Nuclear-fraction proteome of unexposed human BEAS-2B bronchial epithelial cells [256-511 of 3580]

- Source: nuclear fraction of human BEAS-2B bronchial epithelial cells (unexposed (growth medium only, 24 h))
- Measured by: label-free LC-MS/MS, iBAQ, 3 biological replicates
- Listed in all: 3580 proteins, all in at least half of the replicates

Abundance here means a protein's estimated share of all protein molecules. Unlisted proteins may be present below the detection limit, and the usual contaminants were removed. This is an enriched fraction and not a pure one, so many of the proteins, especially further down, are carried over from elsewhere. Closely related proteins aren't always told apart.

256. SRSF5 Serine/arginine-rich splicing factor 5; 770 ppm, annotated in: nucleus
257. STOM Stomatin; 770 ppm, annotated in: cell membrane and cytoplasm
258. SARNP SAP domain-containing ribonucleoprotein; 760 ppm, annotated in: nucleus
259. ARF1/ARF3 ADP-ribosylation factor 1; 760 ppm, annotated in: Golgi and synapse
260. EWSR1 RNA-binding protein EWS; 750 ppm, annotated in: nucleus and cytoplasm
261. HDLBP Vigilin; 740 ppm, annotated in: cytoplasm and nucleus
262. CORO1C Coronin-1C; 740 ppm, annotated in: cell membrane and cell projection
263. AP2S1 AP-2 complex subunit sigma; 740 ppm, annotated in: cell membrane and membrane
264. ANXA1 Annexin A1; 730 ppm, annotated in: nucleus and cytoplasm
265. SMC3 Structural maintenance of chromosomes protein 3; 730 ppm, annotated in: nucleus and chromosome
266. STRAP Serine-threonine kinase receptor-associated protein; 720 ppm, annotated in: cytoplasm and nucleus
267. HNRNPDL Heterogeneous nuclear ribonucleoprotein D-like; 720 ppm, annotated in: nucleus and cytoplasm
268. LSM3 U6 snRNA-associated Sm-like protein LSm3; 720 ppm, annotated in: nucleus
269. RPS3A Small ribosomal subunit protein eS1; 720 ppm, annotated in: cytoplasm and nucleus
270. PPL Periplakin; 710 ppm, annotated in: cell junction and desmosome
271. SRSF11 Serine/arginine-rich splicing factor 11; 710 ppm, annotated in: nucleus
272. ALDH18A1 Delta-1-pyrroline-5-carboxylate synthase; 710 ppm, annotated in: mitochondrion
273. RPS24 Small ribosomal subunit protein eS24; 710 ppm, annotated in: cytoplasm and nucleus
274. SMARCE1 SWI/SNF-related matrix-associated actin-dependent regulator of chromatin subfamily E member 1; 700 ppm, annotated in: nucleus
275. RFC4 Replication factor C subunit 4; 700 ppm, annotated in: nucleus
276. HDAC2 Histone deacetylase 2; 700 ppm, annotated in: nucleus and cytoplasm
277. SLC25A5 ADP/ATP translocase 2; 700 ppm, annotated in: mitochondrion and membrane
278. MAP4 Microtubule-associated protein 4; 690 ppm, annotated in: cytoplasm and cytoskeleton
279. PPIA Peptidyl-prolyl cis-trans isomerase A; 690 ppm, annotated in: cytoplasm and secreted
280. DHX15 ATP-dependent RNA helicase DHX15; 690 ppm, annotated in: nucleus and nucleolus
281. MTA2 Metastasis-associated protein MTA2; 690 ppm, annotated in: nucleus
282. RPS14 Small ribosomal subunit protein uS11; 680 ppm, annotated in: cytoplasm and nucleus
283. RPRD1B Regulation of nuclear pre-mRNA domain-containing protein 1B; 680 ppm, annotated in: nucleus
284. SF3B2 Splicing factor 3B subunit 2; 680 ppm, annotated in: nucleus
285. CHD4 Chromodomain-helicase-DNA-binding protein 4; 670 ppm, annotated in: nucleus and cytoplasm
286. SUMO1 Small ubiquitin-related modifier 1; 670 ppm, annotated in: nucleus and cytoplasm
287. SF3B1 Splicing factor 3B subunit 1; 670 ppm, annotated in: nucleus
288. EIF2S3/EIF2S3B Eukaryotic translation initiation factor 2 subunit 3; 670 ppm, annotated in: cytoplasm and cytosol
289. DDX3X ATP-dependent RNA helicase DDX3X; 670 ppm, annotated in: cell membrane and nucleus
290. SKP1 S-phase kinase-associated protein 1; 670 ppm
291. RPL10 Large ribosomal subunit protein uL16; 670 ppm, annotated in: cytoplasm
292. DNM2 Dynamin-2; 670 ppm, annotated in: cytoplasm and cytoskeleton
293. NOP56 Nucleolar protein 56; 660 ppm, annotated in: nucleus and nucleolus
294. MKI67 Proliferation marker protein Ki-67; 660 ppm, annotated in: chromosome and nucleus
295. EIF2S2 Eukaryotic translation initiation factor 2 subunit 2; 650 ppm, annotated in: cytoplasm and cytosol
296. IFI16 Gamma-interferon-inducible protein 16; 650 ppm, annotated in: nucleus and cytoplasm
297. DDX1 ATP-dependent RNA helicase DDX1; 650 ppm, annotated in: nucleus and cytoplasm
298. CDK1 Cyclin-dependent kinase 1; 650 ppm, annotated in: nucleus and cytoplasm
299. VRK1 Serine/threonine-protein kinase VRK1; 650 ppm, annotated in: nucleus and cytoplasm
300. PRMT1 Protein arginine N-methyltransferase 1; 640 ppm, annotated in: nucleus and nucleoplasm
301. LASP1 LIM and SH3 domain protein 1; 640 ppm, annotated in: cytoplasm and cell cortex
302. MVP Major vault protein; 630 ppm, annotated in: cytoplasm and nucleus
303. PRPF40A Pre-mRNA-processing factor 40 homolog A; 630 ppm, annotated in: nucleus
304. MDH2 Malate dehydrogenase, mitochondrial; 630 ppm, annotated in: mitochondrion
305. H1-4 Histone H1.4; 630 ppm, annotated in: nucleus and chromosome
306. RPL27 Large ribosomal subunit protein eL27; 620 ppm, annotated in: cytoplasm and cytosol
307. CCT2 T-complex protein 1 subunit beta; 620 ppm, annotated in: cytoplasm
308. H1-0 Histone H1.0; 620 ppm, annotated in: nucleus and chromosome
309. CTTN Src substrate cortactin; 610 ppm, annotated in: cytoplasm and cytoskeleton
310. ANP32B Acidic leucine-rich nuclear phosphoprotein 32 family member B; 610 ppm, annotated in: nucleus and cytoplasm
311. TCERG1 Transcription elongation regulator 1; 610 ppm, annotated in: nucleus
312. SSBP1 Single-stranded DNA-binding protein, mitochondrial; 610 ppm, annotated in: mitochondrion
313. MTHFD1 C-1-tetrahydrofolate synthase, cytoplasmic; 610 ppm, annotated in: cytoplasm
314. CREB1 Cyclic AMP-responsive element-binding protein 1; 610 ppm, annotated in: nucleus
315. TRA2B Transformer-2 protein homolog beta; 610 ppm, annotated in: nucleus
316. NOP58 Nucleolar protein 58; 610 ppm, annotated in: nucleus and nucleolus
317. SEPTIN10 Septin-10; 610 ppm, annotated in: cytoplasm and cytoskeleton
318. TLN1 Talin-1; 600 ppm, annotated in: cell projection and ruffle membrane
319. DENR Density-regulated protein; 600 ppm, annotated in: cytoplasm
320. MTREX Exosome RNA helicase MTR4; 600 ppm, annotated in: nucleus and nucleoplasm
321. DDOST Dolichyl-diphosphooligosaccharide--protein glycosyltransferase 48 kDa subunit; 600 ppm, annotated in: endoplasmic reticulum
322. RTCB RNA-splicing ligase RtcB homolog; 600 ppm, annotated in: nucleus and cytoplasm
323. CAPZB F-actin-capping protein subunit beta; 600 ppm, annotated in: cytoplasm and cytoskeleton
324. CPSF7 Cleavage and polyadenylation specificity factor subunit 7; 590 ppm, annotated in: nucleus and cytoplasm
325. CAST Calpastatin; 590 ppm
326. SMC1A Structural maintenance of chromosomes protein 1A; 590 ppm, annotated in: nucleus and chromosome
327. CORO1B Coronin-1B; 590 ppm, annotated in: cytoplasm and cytoskeleton
328. PARVA Alpha-parvin; 590 ppm, annotated in: cell junction and focal adhesion
329. PHB1 Prohibitin 1; 590 ppm, annotated in: mitochondrion and nucleus
330. CCT6A T-complex protein 1 subunit zeta; 580 ppm, annotated in: cytoplasm
331. CCAR2 Cell cycle and apoptosis regulator protein 2; 580 ppm, annotated in: nucleus and cytoplasm
332. CCT8 T-complex protein 1 subunit theta; 580 ppm, annotated in: cytoplasm and cytoskeleton
333. EMG1 Ribosomal RNA small subunit methyltransferase NEP1; 570 ppm, annotated in: nucleus and nucleolus
334. ARL6IP5 PRA1 family protein 3; 570 ppm, annotated in: endoplasmic reticulum and cell membrane
335. SSR1 Translocon-associated protein subunit alpha; 570 ppm, annotated in: endoplasmic reticulum
336. MORF4L1 Mortality factor 4-like protein 1; 570 ppm, annotated in: nucleus
337. SART1 U4/U6.U5 tri-snRNP-associated protein 1; 560 ppm, annotated in: nucleus
338. HSPA4 Heat shock 70 kDa protein 4; 560 ppm, annotated in: cytoplasm
339. H1-3 Histone H1.3; 560 ppm, annotated in: nucleus and chromosome
340. DNMT1 DNA (cytosine-5)-methyltransferase 1; 550 ppm, annotated in: nucleus
341. NAP1L1 Nucleosome assembly protein 1-like 1; 550 ppm, annotated in: nucleus and melanosome
342. XRN2 5'-3' exoribonuclease 2; 550 ppm, annotated in: nucleus and nucleolus
343. GNB1 Guanine nucleotide-binding protein G(I)/G(S)/G(T) subunit beta-1; 550 ppm
344. EXOSC2 Exosome complex component RRP4; 550 ppm, annotated in: cytoplasm and nucleus
345. SMARCA5 SWI/SNF-related matrix-associated actin-dependent regulator of chromatin subfamily A member 5; 550 ppm, annotated in: nucleus and chromosome
346. PTGES3 Prostaglandin E synthase 3; 540 ppm, annotated in: cytoplasm
347. CSNK2A1/CSNK2A3 Casein kinase II subunit alpha; 540 ppm, annotated in: nucleus
348. CRYZ Quinone oxidoreductase; 540 ppm, seen in 2 of 3, annotated in: cytoplasm
349. PRPF8 Pre-mRNA-processing-splicing factor 8; 530 ppm, annotated in: nucleus
350. CSDE1 Cold shock domain-containing protein E1; 530 ppm, annotated in: cytoplasm and stress granule
351. RBX1 E3 ubiquitin-protein ligase RBX1; 530 ppm, annotated in: cytoplasm and nucleus
352. RDX Radixin; 520 ppm, annotated in: cell membrane and cytoplasm
353. DDX23 Probable ATP-dependent RNA helicase DDX23; 520 ppm, annotated in: nucleus and chromosome
354. DBN1 Drebrin; 520 ppm, annotated in: cytoplasm and cell projection
355. SSR4 Translocon-associated protein subunit delta; 520 ppm, annotated in: endoplasmic reticulum
356. EHD2 EH domain-containing protein 2; 520 ppm, annotated in: cell membrane and membrane
357. RAP1B/RAP1BL Ras-related protein Rap-1b; 520 ppm, annotated in: cell membrane and cytoplasm
358. SEPTIN8 Septin-8; 520 ppm, annotated in: cytoplasm and cytoskeleton
359. TECR Very-long-chain enoyl-CoA reductase; 510 ppm, annotated in: endoplasmic reticulum
360. VCP Transitional endoplasmic reticulum ATPase; 510 ppm, annotated in: cytoplasm and cytosol
361. DDX42 ATP-dependent RNA helicase DDX42; 510 ppm, annotated in: cytoplasm and nucleus
362. DYNC1LI1 Cytoplasmic dynein 1 light intermediate chain 1; 510 ppm, annotated in: cytoplasm and chromosome
363. RANBP1 Ran-specific GTPase-activating protein; 510 ppm
364. TSN Translin; 510 ppm, annotated in: cytoplasm and nucleus
365. SMARCB1 SWI/SNF-related matrix-associated actin-dependent regulator of chromatin subfamily B member 1; 500 ppm, annotated in: nucleus
366. DDX46 Probable ATP-dependent RNA helicase DDX46; 500 ppm, annotated in: nucleus and cajal body
367. RPS23 Small ribosomal subunit protein uS12; 490 ppm, annotated in: cytoplasm and cytosol
368. MYBBP1A Myb-binding protein 1A; 490 ppm, annotated in: cytoplasm and nucleus
369. SKIC8 Superkiller complex protein 8; 490 ppm, annotated in: nucleus and cytoplasm
370. CNN3 Calponin-3; 490 ppm
371. CS Citrate synthase, mitochondrial; 480 ppm, annotated in: mitochondrion
372. UHRF1 E3 ubiquitin-protein ligase UHRF1; 480 ppm, annotated in: nucleus
373. XPO1 Exportin-1; 480 ppm, annotated in: cytoplasm and nucleus
374. RBM25 RNA-binding protein 25; 480 ppm, annotated in: nucleus and cytoplasm
375. GSTP1 Glutathione S-transferase P; 470 ppm, annotated in: cytoplasm and mitochondrion
376. SREK1 Splicing regulatory glutamine/lysine-rich protein 1; 470 ppm, annotated in: nucleus
377. IQGAP1 Ras GTPase-activating-like protein IQGAP1; 470 ppm, annotated in: cell membrane and nucleus
378. HADHA Trifunctional enzyme subunit alpha, mitochondrial; 470 ppm, annotated in: mitochondrion
379. SMARCC2 SWI/SNF complex subunit SMARCC2; 470 ppm, annotated in: nucleus
380. CAND1 Cullin-associated NEDD8-dissociated protein 1; 470 ppm, annotated in: cytoplasm and nucleus
381. FAM50A Protein FAM50A; 470 ppm, annotated in: nucleus
382. MYH10 Myosin-10; 470 ppm, annotated in: cell projection and lamellipodium
383. TCP1 T-complex protein 1 subunit alpha; 460 ppm, annotated in: cytoplasm and cytosol
384. TOP2A DNA topoisomerase 2-alpha; 460 ppm, annotated in: cytoplasm and nucleus
385. YY1 Transcriptional repressor protein YY1; 460 ppm, annotated in: nucleus
386. HCFC1 Host cell factor 1; 460 ppm, annotated in: cytoplasm and nucleus
387. RPS16 Small ribosomal subunit protein uS9; 460 ppm, annotated in: cytoplasm and nucleus
388. PLS3 Plastin-3; 460 ppm, annotated in: cytoplasm
389. USP39 Ubiquitin carboxyl-terminal hydrolase 39; 460 ppm, annotated in: nucleus
390. KHSRP Far upstream element-binding protein 2; 460 ppm, annotated in: nucleus and cytoplasm
391. DDX18 ATP-dependent RNA helicase DDX18; 460 ppm, annotated in: nucleus and nucleolus
392. ENAH Protein enabled homolog; 460 ppm, annotated in: cytoplasm and cytoskeleton
393. NPM3 Nucleoplasmin-3; 460 ppm, annotated in: nucleus and nucleolus
394. C11orf98 Uncharacterized protein C11orf98; 450 ppm
395. FASN Fatty acid synthase; 450 ppm, annotated in: cytoplasm and melanosome
396. RPL38 Large ribosomal subunit protein eL38; 450 ppm, annotated in: cytoplasm
397. SRSF10/SRSF12 Serine/arginine-rich splicing factor 10; 450 ppm, annotated in: nucleus and cytoplasm
398. DCTN2 Dynactin subunit 2; 450 ppm, annotated in: cytoplasm and cytoskeleton
399. TCOF1 Treacle protein; 450 ppm, annotated in: nucleus and nucleolus
400. TPI1 Triosephosphate isomerase; 440 ppm, annotated in: cytoplasm
401. MSH2 DNA mismatch repair protein Msh2; 440 ppm, annotated in: nucleus and chromosome
402. RPL11 Large ribosomal subunit protein uL5; 440 ppm, annotated in: nucleus and nucleolus
403. MRE11 Double-strand break repair protein MRE11; 440 ppm, annotated in: nucleus and chromosome
404. FKBP5 Peptidyl-prolyl cis-trans isomerase FKBP5; 440 ppm, annotated in: cytoplasm and nucleus
405. LRRC59 Leucine-rich repeat-containing protein 59; 440 ppm, annotated in: microsome membrane and endoplasmic reticulum
406. UBAP2L Ubiquitin-associated protein 2-like; 440 ppm, annotated in: nucleus and chromosome
407. PDS5A Sister chromatid cohesion protein PDS5 homolog A; 440 ppm, annotated in: nucleus
408. RECQL ATP-dependent DNA helicase Q1; 440 ppm, annotated in: nucleus
409. RAD21 Double-strand-break repair protein rad21 homolog; 430 ppm, annotated in: nucleus and chromosome
410. AP2A1 AP-2 complex subunit alpha-1; 430 ppm, annotated in: cell membrane and membrane
411. DNAJB11 DnaJ homolog subfamily B member 11; 430 ppm, annotated in: endoplasmic reticulum
412. FAU Ubiquitin-like FUBI-ribosomal protein eS30 fusion protein; 430 ppm, annotated in: cytoplasm and nucleus
413. RPS4X Small ribosomal subunit protein eS4, X isoform; 430 ppm, annotated in: cytoplasm and nucleus
414. EIF3F Eukaryotic translation initiation factor 3 subunit F; 430 ppm, annotated in: cytoplasm
415. G6PD Glucose-6-phosphate 1-dehydrogenase; 430 ppm, annotated in: cytoplasm and cytosol
416. EIF1AX/EIF1AY Eukaryotic translation initiation factor 1A, X-chromosomal; 430 ppm, annotated in: cytoplasm
417. PRPF6 Pre-mRNA-processing factor 6; 430 ppm, annotated in: nucleus and nucleoplasm
418. PPP2R1A Serine/threonine-protein phosphatase 2A 65 kDa regulatory subunit A alpha isoform; 420 ppm, annotated in: cytoplasm and nucleus
419. CANX Calnexin; 420 ppm, annotated in: endoplasmic reticulum and mitochondrion
420. TUBB6 Tubulin beta-6 chain; 420 ppm, annotated in: cytoplasm and cytoskeleton
421. PSMA7 Proteasome subunit alpha type-7; 420 ppm, annotated in: cytoplasm and nucleus
422. EXOSC4 Exosome complex component RRP41; 420 ppm, annotated in: cytoplasm and nucleus
423. DR1 Protein Dr1; 410 ppm, annotated in: nucleus
424. EHD4 EH domain-containing protein 4; 410 ppm, annotated in: early endosome membrane and recycling endosome membrane
425. RPL32 Large ribosomal subunit protein eL32; 410 ppm, annotated in: cytoplasm
426. RBM8A RNA-binding protein 8A; 410 ppm, annotated in: nucleus and cytoplasm
427. CCT5 T-complex protein 1 subunit epsilon; 410 ppm, annotated in: cytoplasm and cytoskeleton
428. SRRT Serrate RNA effector molecule homolog; 410 ppm, annotated in: nucleus and nucleoplasm
429. YWHAG 14-3-3 protein gamma; 410 ppm, annotated in: cytoplasm and cytosol
430. SNRPG/SNRPGP15 Small nuclear ribonucleoprotein G; 410 ppm, annotated in: cytoplasm and cytosol
431. SMARCA4 SWI/SNF-related matrix-associated actin-dependent regulator of chromatin subfamily A member 4; 410 ppm, annotated in: nucleus
432. CSTF3 Cleavage stimulation factor subunit 3; 400 ppm, annotated in: nucleus
433. DNAJC8 DnaJ homolog subfamily C member 8; 400 ppm, annotated in: nucleus
434. RFC2 Replication factor C subunit 2; 400 ppm, annotated in: nucleus
435. IMPDH2 Inosine-5'-monophosphate dehydrogenase 2; 400 ppm, annotated in: cytoplasm and nucleus
436. EIF3E Eukaryotic translation initiation factor 3 subunit E; 400 ppm, annotated in: cytoplasm and nucleus
437. CCT3 T-complex protein 1 subunit gamma; 390 ppm, annotated in: cytoplasm
438. ALDOA Fructose-bisphosphate aldolase A; 390 ppm, annotated in: cytoplasm and myofibril
439. HELLS Lymphoid-specific helicase; 390 ppm, annotated in: nucleus
440. FIP1L1 Pre-mRNA 3'-end-processing factor FIP1; 390 ppm, annotated in: nucleus
441. SPCS3 Signal peptidase complex subunit 3; 380 ppm, annotated in: endoplasmic reticulum
442. SPCS1 Signal peptidase complex subunit 1; 380 ppm, annotated in: endoplasmic reticulum
443. PAWR PRKC apoptosis WT1 regulator protein; 380 ppm, annotated in: cytoplasm and nucleus
444. RAD50 DNA repair protein RAD50; 380 ppm, annotated in: nucleus and chromosome
445. CCAR1 Cell division cycle and apoptosis regulator protein 1; 380 ppm, annotated in: cytoplasm and perinuclear region
446. DPYSL2 Dihydropyrimidinase-related protein 2; 380 ppm, annotated in: cytoplasm and cytosol
447. ACLY ATP-citrate synthase; 380 ppm, annotated in: cytoplasm and cytosol
448. RAB10 Ras-related protein Rab-10; 380 ppm, annotated in: cytoplasmic vesicle membrane and Golgi
449. ACADVL Very long-chain specific acyl-CoA dehydrogenase, mitochondrial; 380 ppm, annotated in: mitochondrion
450. ABCE1 ATP-binding cassette sub-family E member 1; 380 ppm, annotated in: cytoplasm and mitochondrion
451. EIF3B Eukaryotic translation initiation factor 3 subunit B; 380 ppm, annotated in: cytoplasm and stress granule
452. EMD Emerin; 380 ppm, annotated in: nucleus
453. PGK1 Phosphoglycerate kinase 1; 380 ppm, annotated in: cytoplasm and cytosol
454. CXXC1 CXXC-type zinc finger protein 1; 380 ppm, annotated in: nucleus
455. AHCY Adenosylhomocysteinase; 370 ppm, annotated in: cytoplasm and melanosome
456. UQCRC2 Cytochrome b-c1 complex subunit 2, mitochondrial; 370 ppm, annotated in: mitochondrion
457. EIF3L Eukaryotic translation initiation factor 3 subunit L; 370 ppm, annotated in: cytoplasm
458. DDX6 Probable ATP-dependent RNA helicase DDX6; 370 ppm, annotated in: cytoplasm and p-body
459. PALM2AKAP2 PALM2-AKAP2 fusion protein; 370 ppm, annotated in: apical cell membrane
460. CCT7 T-complex protein 1 subunit eta; 370 ppm, annotated in: cytoplasm
461. PSMA5 Proteasome subunit alpha type-5; 370 ppm, annotated in: cytoplasm and nucleus
462. TOR1AIP1 Torsin-1A-interacting protein 1; 370 ppm, annotated in: nucleus
463. S100A10 Protein S100-A10; 370 ppm
464. CTNNA1 Catenin alpha-1; 370 ppm, annotated in: cytoplasm and cytoskeleton
465. FUBP1 Far upstream element-binding protein 1; 370 ppm, annotated in: nucleus
466. EIF3A Eukaryotic translation initiation factor 3 subunit A; 370 ppm, annotated in: cytoplasm
467. EIF3J Eukaryotic translation initiation factor 3 subunit J; 370 ppm, annotated in: cytoplasm
468. DKC1 H/ACA ribonucleoprotein complex subunit DKC1; 370 ppm, annotated in: nucleus and nucleolus
469. RPL17 Large ribosomal subunit protein uL22; 370 ppm, annotated in: cytoplasm
470. NFYA Nuclear transcription factor Y subunit alpha; 360 ppm, annotated in: nucleus
471. SEC22B Vesicle-trafficking protein SEC22b; 360 ppm, annotated in: endoplasmic reticulum and Golgi
472. DDX47 Probable ATP-dependent RNA helicase DDX47; 360 ppm, annotated in: nucleus and nucleolus
473. HDGF Hepatoma-derived growth factor; 360 ppm, annotated in: nucleus and cytoplasm
474. KIF4A Chromosome-associated kinesin KIF4A; 360 ppm, annotated in: nucleus and cytoplasm
475. CD2BP2 CD2 antigen cytoplasmic tail-binding protein 2; 360 ppm, annotated in: cytoplasm and nucleus
476. EIF4G1 Eukaryotic translation initiation factor 4 gamma 1; 360 ppm, annotated in: cytoplasm and nucleus
477. EIF3K Eukaryotic translation initiation factor 3 subunit K; 360 ppm, annotated in: nucleus and cytoplasm
478. FARSB Phenylalanine--tRNA ligase beta subunit; 360 ppm, annotated in: cytoplasm
479. FARSA Phenylalanine--tRNA ligase alpha subunit; 360 ppm, annotated in: cytoplasm
480. PABPC1 Polyadenylate-binding protein 1; 360 ppm, annotated in: cytoplasm and stress granule
481. DYNC1LI2 Cytoplasmic dynein 1 light intermediate chain 2; 350 ppm, annotated in: cytoplasm and cytoskeleton
482. NFYB Nuclear transcription factor Y subunit beta; 350 ppm, annotated in: nucleus
483. PDIA4 Protein disulfide-isomerase A4; 350 ppm, annotated in: endoplasmic reticulum and melanosome
484. SSB Lupus La protein; 350 ppm, annotated in: nucleus
485. LLPH Protein LLP homolog; 350 ppm, annotated in: nucleus and nucleolus
486. SMC2 Structural maintenance of chromosomes protein 2; 350 ppm, annotated in: nucleus and cytoplasm
487. RCOR1 REST corepressor 1; 350 ppm, annotated in: nucleus
488. HDAC1 Histone deacetylase 1; 350 ppm, annotated in: nucleus
489. EIF3C/EIF3CL Eukaryotic translation initiation factor 3 subunit C; 350 ppm, annotated in: cytoplasm
490. PDLIM7 PDZ and LIM domain protein 7; 350 ppm, annotated in: cytoplasm and cytoskeleton
491. NOLC1 Nucleolar and coiled-body phosphoprotein 1; 350 ppm, annotated in: nucleus and nucleolus
492. CAV1 Caveolin-1; 340 ppm, annotated in: Golgi and cell membrane
493. EPS8 Epidermal growth factor receptor kinase substrate 8; 340 ppm, annotated in: cytoplasm and cell cortex
494. CLIC4 Chloride intracellular channel protein 4; 340 ppm, annotated in: cytoplasm and cytoskeleton
495. RPS5 Small ribosomal subunit protein uS7; 340 ppm, annotated in: cytoplasm and nucleus
496. SPCS2 Signal peptidase complex subunit 2; 340 ppm, annotated in: endoplasmic reticulum
497. PACSIN2 Protein kinase C and casein kinase substrate in neurons protein 2; 340 ppm, annotated in: cytoplasm and cytoskeleton
498. SMC4 Structural maintenance of chromosomes protein 4; 340 ppm, annotated in: nucleus and cytoplasm
499. RHOA Transforming protein RhoA; 340 ppm, annotated in: cell membrane and cytoplasm
500. DPF2 Zinc finger protein ubi-d4; 340 ppm, annotated in: nucleus and cytoplasm
501. KIF20A Kinesin-like protein KIF20A; 330 ppm, annotated in: Golgi and cytoplasm
502. DDX39A ATP-dependent RNA helicase DDX39A; 330 ppm, annotated in: nucleus and cytoplasm
503. ATP1A1 Sodium/potassium-transporting ATPase subunit alpha-1; 330 ppm, annotated in: cell membrane and basolateral cell membrane
504. GPI Glucose-6-phosphate isomerase; 330 ppm, annotated in: cytoplasm and secreted
505. TARS1 Threonine--tRNA ligase 1, cytoplasmic; 330 ppm, annotated in: cytoplasm
506. HSD17B12 Very-long-chain 3-oxoacyl-CoA reductase; 330 ppm, annotated in: endoplasmic reticulum
507. HNRNPH3 Heterogeneous nuclear ribonucleoprotein H3; 330 ppm, annotated in: nucleus
508. NARS1 Asparagine--tRNA ligase, cytoplasmic; 330 ppm, annotated in: cytoplasm
509. EIF3I Eukaryotic translation initiation factor 3 subunit I; 330 ppm, annotated in: cytoplasm
510. CHMP2A Charged multivesicular body protein 2a; 330 ppm, annotated in: late endosome membrane and nucleus
511. VARS1 Valine--tRNA ligase; 330 ppm